== ftsB (Cell division protein FtsB), Escherichia coli ==

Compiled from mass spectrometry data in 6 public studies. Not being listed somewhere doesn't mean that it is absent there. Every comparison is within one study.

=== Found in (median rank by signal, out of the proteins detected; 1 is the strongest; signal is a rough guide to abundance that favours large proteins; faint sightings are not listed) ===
cultured cells; no. 1500 of 2600 (3 studies, 1100 to 1800)

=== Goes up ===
Escherichia coli K-12 cells | norvaline added vs no addition, editing-deficient IleRS with clpB deletion | 1.7× (n=4)
Escherichia coli K-12 cells | valine added vs no addition, editing-deficient IleRS | 1.6× (n=4)
Escherichia coli K-12 cells | norvaline added vs no addition, editing-deficient IleRS | 2.6× (n=4)
Escherichia coli K-12 MG1655 cells grown in MOPS glucose minimal medium | aerobic vs anaerobic growth, wild type | 1.7× (n=3)
Escherichia coli ATCC 25922 grown to early stationary phase in Mueller-Hinton broth | nitroxoline-resistant mutant M10 vs wild type | 1.7× (n=4)
Escherichia coli K-12 MG1655 cultures | 5x rnpA49 amplification vs rnpA49 parent, both at 40 C | 1.6× (n=2)